## TG 16:1_18:0_18:2

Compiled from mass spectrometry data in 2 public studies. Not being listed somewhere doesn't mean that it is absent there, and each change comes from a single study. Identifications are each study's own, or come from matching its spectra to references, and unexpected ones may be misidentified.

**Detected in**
• whole organism (Caenorhabditis elegans) | 1 study
• U2OS cells (Homo sapiens) | 1 study

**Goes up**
• dimerizer (8 h) vs untreated, in human U2OS osteosarcoma cells expressing Dmr-PERK: 1.6× (n=3)
• dimerizer (24 h) vs untreated, in human U2OS osteosarcoma cells expressing Dmr-PERK: 2.5× (n=3)
• tif-IA RNAi vs control RNAi, day 6 of adulthood, in whole Caenorhabditis elegans worms fed RNAi bacteria: 1.6× (n=5)
• tif-IA RNAi vs control RNAi, day 12 of adulthood, in whole Caenorhabditis elegans worms fed RNAi bacteria: 1.9× (n=5)

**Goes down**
• ncl-1 RNAi vs control RNAi, day 12 of adulthood, in whole Caenorhabditis elegans worms fed RNAi bacteria: 1.6× (n=5)
• day 12 vs day 2 of adulthood, control RNAi, in whole Caenorhabditis elegans worms fed RNAi bacteria: 1.9× (n=5)